Pyoverdine export membrane fusion protein PvdR (pvdR), Pseudomonas aeruginosa

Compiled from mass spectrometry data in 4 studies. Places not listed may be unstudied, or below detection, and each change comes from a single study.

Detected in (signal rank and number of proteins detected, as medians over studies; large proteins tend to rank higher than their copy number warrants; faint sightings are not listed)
cultured cells: rank 2100 of 3400 (3 studies, 960 to 2600)
cultured cells (Pseudomonas aeruginosa with Pseudomonas phage phiKZ): rank 2200 of 3300 (1 study)

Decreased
Pseudomonas aeruginosa clinical isolate LESB58 grown in cation-adjusted Mueller-Hinton broth; piperacillin (4 h) vs untreated 4 h control: 3x (n=4)
Pseudomonas aeruginosa PAO1 cells; 10 µM D3 vs DMSO: 1.5x (n=4)